# PRKACB, cAMP-dependent protein kinase, Equus caballus

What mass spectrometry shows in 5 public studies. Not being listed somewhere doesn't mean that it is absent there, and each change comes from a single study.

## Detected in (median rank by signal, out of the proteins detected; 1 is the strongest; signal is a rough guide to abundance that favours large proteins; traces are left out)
- right ventricle [no. 320 of 4600 (1 study)]
- left ventricle [no. 490 of 3600 (2 studies, 350 to 640)]
- right atrium [no. 520 of 3900 (2 studies, 320 to 720)]
- left atrium [no. 780 of 3100 (3 studies, 330 to 950)]
- common digital extensor tendon [no. 1600 of 3800 (1 study)]
- deep digital flexor tendon [no. 1800 of 3900 (1 study)]
- myofibroblasts [no. 1700 of 3200 (1 study)]
- superficial digital flexor tendon [no. 2100 of 4600 (1 study)]